**Oryza sativa LOC_Os03g24020 – Large ribosomal subunit protein uL6c**

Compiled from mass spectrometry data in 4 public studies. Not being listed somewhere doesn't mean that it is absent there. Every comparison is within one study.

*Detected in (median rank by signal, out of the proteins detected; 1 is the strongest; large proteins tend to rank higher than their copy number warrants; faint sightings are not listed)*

* leaf; rank 510 of 6200 (3 studies, 320 to 6800)
* seedling; rank 590 of 4200 (1 study)
* leaf (Oryza sativa with Magnaporthe oryzae); rank 1400 of 2300 (1 study)